**Macaca fascicularis CCDC92 (Coiled-coil domain containing 92)**

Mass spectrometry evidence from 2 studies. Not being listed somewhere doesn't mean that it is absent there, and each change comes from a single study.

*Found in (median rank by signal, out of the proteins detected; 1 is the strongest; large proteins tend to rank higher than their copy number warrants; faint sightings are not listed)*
* spinal cord; no. 2600 of 5200 (1 study)
* cerebral cortex; no. 3100 of 5300 (1 study)

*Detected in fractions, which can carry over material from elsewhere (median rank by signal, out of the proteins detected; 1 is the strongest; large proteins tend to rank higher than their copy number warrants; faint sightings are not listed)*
* cerebral cortex, synaptosomes; no. 1900 of 7900 (1 study)